Title: Polar metabolites in lungs of male C57BL/6 mice under room air

Male C57BL/6 mice aged 6–8 weeks were given saline and housed in room air. Their lungs were then profiled by HILIC LC-MS in positive ion mode after an acetonitrile–water extraction. They form the reference group for hyperoxia and aurothioglucose treatments in this strain.

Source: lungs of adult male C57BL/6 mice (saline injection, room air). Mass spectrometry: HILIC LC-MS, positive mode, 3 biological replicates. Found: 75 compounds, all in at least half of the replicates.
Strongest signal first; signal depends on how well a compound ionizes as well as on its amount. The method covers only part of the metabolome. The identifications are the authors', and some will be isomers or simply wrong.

Glycerophosphocholine; CAR 2:0; Glutamic acid; Nicotinamide; Creatine; Glutamine; Hypoxanthine; Glutathione; Adenosine; Aspartic acid; Histidine; Taurine; Adenine; Phenylalanine; Lysine; Proline; N6,N6,N6-Trimethyllysine; Xanthine; Phenylpyruvic acid; Methionine; Tryptophan; Trigonelline; 1-Methylhistidine; Hypotaurine; Serine; Pantothenic acid; Aminoadipic acid; Uracil; S-Adenosylhomocysteine; Indole.
Inosine; Creatinine; 2-Glycerophosphoric acid; Histamine; CAR 12:0; 2-Hydroxypyridine; Uric acid; Phenylethylamine; Guanosine; Benzoic acid; Guanidoacetic acid; Salsolinol; Anserine; N-Acetylneuraminic acid; Thiamine monophosphate; Urocanic acid; Docosahexaenoic acid; Serotonin; Cytidine: detected in 2 of 3; Kynurenine; 5-Hydroxyindoleacetic acid; gamma-Linolenic acid; Oleic acid; cAMP; N-Acetylglutamic acid; Linoleic acid; N-Acetylaspartic acid; Pyridoxal; Palmitoleic acid; Hippuric acid.
Sphinganine; Retinoic acid; Glucosamine; Indoleacetic acid; Uridine; Cortexolone; N-Acetylmethionine; Riboflavin; N-Acetylphenylalanine; Allantoin; Tryptophanol; Quinaldic acid; N-Acetylserotonin: detected in 2 of 3; N-Acetylgalactosamine: detected in 2 of 3; Dimethylbenzimidazole.

Glycerophosphocholine leads, followed by acetylcarnitine, glutamate, nicotinamide and creatine, a pattern typical of a polar tissue extract. Glutathione and hypoxanthine are also prominent. Identifications come from accurate mass and are not confirmed against standards.